**Flavobacterium johnsoniae Fjoh_1952 Aconitate hydratase A [A5FII8]**

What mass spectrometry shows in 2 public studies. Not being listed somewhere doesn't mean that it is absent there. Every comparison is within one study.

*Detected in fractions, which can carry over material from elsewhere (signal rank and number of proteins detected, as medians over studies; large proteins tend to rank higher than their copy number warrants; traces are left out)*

cultured cells, soluble fraction | rank 19 of 2400 (1 study)
cultured cells, culture medium | rank 34 of 1200 (1 study)
cultured cells, membranes | rank 97 of 1800 (1 study)
cultured cells, outer membrane | rank 120 of 1800 (1 study)